Mus musculus Spata31h1 (SPATA31 subfamily H member 1)

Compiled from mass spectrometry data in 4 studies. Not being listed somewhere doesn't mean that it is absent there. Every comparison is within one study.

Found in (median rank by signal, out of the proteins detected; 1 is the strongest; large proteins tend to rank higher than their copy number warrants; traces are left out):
- neural stem cells | #1300 of 3400 (1 study)
- RAW264.7 cells (Mus musculus with Streptococcus suis) | #1200 of 2800 (1 study)
- sperm | #2000 of 4700 (2 studies, 550 to 3500)